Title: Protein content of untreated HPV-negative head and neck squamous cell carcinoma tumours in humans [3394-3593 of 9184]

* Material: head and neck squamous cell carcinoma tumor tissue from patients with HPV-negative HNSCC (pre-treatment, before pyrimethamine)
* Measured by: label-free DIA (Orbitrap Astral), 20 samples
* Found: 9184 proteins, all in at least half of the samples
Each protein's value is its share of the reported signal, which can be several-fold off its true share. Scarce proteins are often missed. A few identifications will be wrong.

3394. HOOK1  17 ppm, found in 19 of 20
3395. WDR5  17 ppm
3396. PPP2R5A  17 ppm
3397. CNTRL  17 ppm, found in 16 of 20
3398. ACAP2  16 ppm
3399. IGLV4-69  16 ppm
3400. PLPBP  16 ppm
3401. DRAP1  16 ppm
3402. PSPH  16 ppm
3403. PPIE  16 ppm
3404. GALE  16 ppm
3405. ROBO1  16 ppm
3406. LNPEP  16 ppm
3407. PARD3  16 ppm
3408. EPB41L2  16 ppm
3409. UAP1L1  16 ppm
3410. PSEN1  16 ppm
3411. DIP2C  16 ppm
3412. ERBB2  16 ppm
3413. AAK1  16 ppm
3414. GAPVD1  16 ppm
3415. RSRC1  16 ppm
3416. NMES1  16 ppm
3417. FBP2  16 ppm
3418. SEPHS2  16 ppm
3419. RBKS  16 ppm
3420. COASY  16 ppm
3421. EPS8  16 ppm
3422. STRN3  16 ppm
3423. CLPP  16 ppm
3424. LRRC57  16 ppm
3425. ESYT2  16 ppm
3426. SERPINA6  16 ppm
3427. MTRR  16 ppm, found in 19 of 20
3428. DIS3  16 ppm
3429. MOCS2  16 ppm, found in 18 of 20
3430. RDH13  16 ppm
3431. FAT2  16 ppm, found in 19 of 20
3432. TFAM  16 ppm
3433. SP100  16 ppm
3434. LAMA2  16 ppm
3435. SEPHS1  16 ppm
3436. DUSP14  16 ppm
3437. EMC2  16 ppm
3438. FBXL18  16 ppm
3439. IGSF8  16 ppm
3440. PLEKHG3  16 ppm
3441. TSPAN9  16 ppm
3442. PPP4R1  16 ppm
3443. LRSAM1  16 ppm
3444. PLTP  16 ppm
3445. LCMT1  16 ppm
3446. CD209  16 ppm
3447. EIF4ENIF1  16 ppm
3448. PLVAP  16 ppm
3449. TSTD1  16 ppm, found in 19 of 20
3450. PAFAH1B3  16 ppm
3451. XPO5  16 ppm
3452. IRGQ  16 ppm
3453. RNF20  16 ppm
3454. PFKFB3  16 ppm
3455. AGL  16 ppm
3456. FIBP  16 ppm
3457. ALG5  16 ppm
3458. ICAM3  16 ppm
3459. CHMP2B  16 ppm
3460. ADAMTS12  16 ppm, found in 17 of 20
3461. UAP1  16 ppm
3462. TLR2  16 ppm
3463. RMDN1  16 ppm
3464. FBXO38  16 ppm, found in 19 of 20
3465. PPP3R1  16 ppm
3466. TACO1  16 ppm
3467. RNF114  16 ppm
3468. CTNNBL1  16 ppm
3469. EPN1  16 ppm
3470. RALGAPB  16 ppm
3471. ERAP2  16 ppm, found in 19 of 20
3472. MRPL30  16 ppm
3473. GON7  16 ppm
3474. SHPK  16 ppm
3475. IRAK4  16 ppm
3476. SPG7  16 ppm
3477. MTA2  16 ppm
3478. ZFP36L1  16 ppm
3479. PIGG  16 ppm
3480. MINDY3  16 ppm
3481. ACY1  16 ppm
3482. RELCH  16 ppm
3483. THOP1  16 ppm
3484. USP15  16 ppm
3485. POLDIP3  16 ppm
3486. OSBPL3  16 ppm
3487. ANKRD50  16 ppm
3488. UTP20  16 ppm
3489. PGK2  16 ppm
3490. NUP107  16 ppm
3491. SYMPK  16 ppm
3492. TBC1D9B  16 ppm
3493. PRNP  16 ppm
3494. YES1  16 ppm
3495. MRE11  16 ppm
3496. NDUFB7  16 ppm
3497. INTS2  16 ppm
3498. SLC30A7  16 ppm
3499. NUDT2  16 ppm
3500. STAM  16 ppm
3501. ADH7  16 ppm
3502. KDM2A  16 ppm
3503. HDAC2  16 ppm
3504. DERA  16 ppm
3505. EEFSEC  16 ppm
3506. SMARCA4  16 ppm
3507. RCOR1  16 ppm
3508. PLAU  16 ppm
3509. HERC4  16 ppm
3510. ZC3HC1  16 ppm
3511. WAPL  16 ppm
3512. VWA5A  16 ppm
3513. SPRR2G  16 ppm, found in 19 of 20
3514. SLC29A1  15 ppm
3515. FUT11  15 ppm, found in 17 of 20
3516. IGBP1  15 ppm
3517. DHX36  15 ppm
3518. WDR45  15 ppm
3519. GAK  15 ppm
3520. PISD  15 ppm
3521. VPS26B  15 ppm
3522. BOD1L1  15 ppm
3523. PRKAR2B  15 ppm, found in 19 of 20
3524. GNA13  15 ppm
3525. FKBP7  15 ppm
3526. PALM2AKAP2  15 ppm
3527. NDUFB3  15 ppm
3528. DNAJC13  15 ppm
3529. ATAD1  15 ppm
3530. TOR1AIP2  15 ppm
3531. OLFM4  15 ppm
3532. CBFB  15 ppm
3533. KCTD3  15 ppm, found in 16 of 20
3534. STUB1  15 ppm
3535. TRADD  15 ppm
3536. TKFC  15 ppm
3537. MRPS18B  15 ppm
3538. CEP170  15 ppm
3539. HAT1  15 ppm
3540. COG2  15 ppm
3541. RAB23  15 ppm
3542. ARHGEF16  15 ppm, found in 19 of 20
3543. LRRFIP2  15 ppm
3544. RIPOR1  15 ppm
3545. TTI1  15 ppm
3546. PGLYRP2  15 ppm
3547. CHD4  15 ppm
3548. CCAR1  15 ppm
3549. GCLM  15 ppm
3550. EXOSC2  15 ppm
3551. RCL1  15 ppm
3552. DHRS4  15 ppm
3553. LSM2  15 ppm
3554. TANC1  15 ppm
3555. HGH1  15 ppm
3556. LBP  15 ppm
3557. GBF1  15 ppm
3558. MAD2L1  15 ppm
3559. PAXBP1  15 ppm
3560. GIT1  15 ppm
3561. MALT1  15 ppm
3562. HSBP1  15 ppm
3563. ADPGK  15 ppm
3564. HMBS  15 ppm
3565. NCBP1  15 ppm
3566. TCAF1  15 ppm
3567. BCR  15 ppm
3568. NME3  15 ppm
3569. MRPL44  15 ppm
3570. HSCB  15 ppm
3571. PHLDB1  15 ppm
3572. CD5  15 ppm, found in 19 of 20
3573. KEAP1  15 ppm
3574. MAPK9  15 ppm, found in 19 of 20
3575. TSNAX  15 ppm
3576. RAB27A  15 ppm
3577. C1QTNF5  15 ppm
3578. ECE1  15 ppm
3579. XRCC4  15 ppm
3580. PPP4R3A  15 ppm
3581. FLAD1  15 ppm
3582. PPP1R8  15 ppm
3583. MAP3K6  15 ppm
3584. CAB39L  15 ppm
3585. ARHGAP5  15 ppm
3586. CREB1  15 ppm
3587. GPAA1  15 ppm
3588. CERS4  15 ppm
3589. GLYR1  15 ppm
3590. MEF2D  15 ppm
3591. FOXK1  15 ppm
3592. PNPT1  15 ppm
3593. GMDS  15 ppm